**GstT1 (Glutathione S transferase T1), Drosophila melanogaster**

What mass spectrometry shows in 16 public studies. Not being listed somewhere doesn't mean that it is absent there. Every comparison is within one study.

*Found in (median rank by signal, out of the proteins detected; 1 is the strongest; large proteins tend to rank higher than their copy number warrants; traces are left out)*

S2R+ cells [rank 180 of 4200 (1 study)]
larva [rank 640 of 5100 (2 studies, 550 to 740)]
midgut [rank 420 of 1900 (2 studies, 320 to 520)]
prepupa [rank 800 of 6900 (1 study)]
embryo [rank 420 of 1600 (1 study)]
testis [rank 800 of 5700 (1 study)]
flight muscle [rank 530 of 2200 (1 study)]
whole body [rank 800 of 4300 (2 studies, 740 to 860)]
head [rank 990 of 5300 (3 studies, 710 to 1800)]
S2 cells [rank 520 of 1400 (1 study)]
S2 cells (Drosophila melanogaster with Cricket paralysis virus) [rank 540 of 1400 (1 study)]
trachea [rank 410 of 700 (1 study)]

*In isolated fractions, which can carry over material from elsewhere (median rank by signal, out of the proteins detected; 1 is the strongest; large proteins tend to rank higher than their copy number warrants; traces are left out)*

L2-4 cells, soluble nuclear extract [rank 86 of 3800 (1 study)]
L2-4 cells, chromatin [rank 140 of 3400 (1 study)]
L2-4 cells, membranes [rank 280 of 3900 (1 study)]
S2 cells, lipid droplets [rank 300 of 4100 (1 study)]
L2-4 cells, final pellet [rank 360 of 3300 (1 study)]
L2-4 cells, cytoplasm [rank 590 of 3300 (1 study)]

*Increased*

wing imaginal discs of third-instar larvae of Drosophila melanogaster | RpS3 heterozygous mutant vs wild type | 1.8-fold (n=3)